Mus musculus Immunoglobulin heavy variable 1-76 (Ighv1-76)

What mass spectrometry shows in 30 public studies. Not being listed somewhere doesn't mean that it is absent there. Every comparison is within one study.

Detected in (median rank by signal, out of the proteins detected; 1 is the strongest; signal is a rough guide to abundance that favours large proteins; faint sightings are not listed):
• afferent mesenteric lymph | rank 94 of 330 (1 study)
• bloodstream-form parasites (Trypanosoma brucei brucei with Mus musculus) | rank 400 of 5300 (1 study)
• efferent mesenteric lymph | rank 110 of 350 (1 study)
• blood plasma | rank 210 of 440 (5 studies, 170 to 640)
• synovial fluid | rank 570 of 2000 (1 study)
• cerebrospinal fluid | rank 720 of 1900 (4 studies, 150 to 990)
• feces (microbial community with Mus musculus) | rank 520 of 750 (1 study)
• lung | rank 3200 of 7900 (3 studies, 2200 to 6400)
• heart | rank 2800 of 5700 (2 studies, 2700 to 3000)
• intestine | rank 2700 of 5300 (2 studies, 1600 to 3900)
• skeletal muscle | rank 2600 of 4600 (1 study)
• kidney | rank 3400 of 6800 (4 studies, 2600 to 7400)
• colon | rank 4000 of 7500 (1 study)
• stomach | rank 4100 of 7700 (1 study)
• thoracic aorta | rank 4300 of 7900 (1 study)
• intestinal epithelial cells | rank 4400 of 7300 (1 study)
• liver | rank 4600 of 7300 (7 studies, 1000 to 7100)

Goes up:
• 12 days after Trypanosoma brucei brucei infection vs before infection, in haptoglobin-knockout mice, in blood plasma of haptoglobin-knockout mice: 28× (n=3)
• bleomycin-induced fibrosis at day 28 vs healthy day 0, in lung tissue of mice: 2.1× (n=4)
• 4 weeks vs 1 week of age, in spleen of C57BL/6J mice: 2.4× (n=10)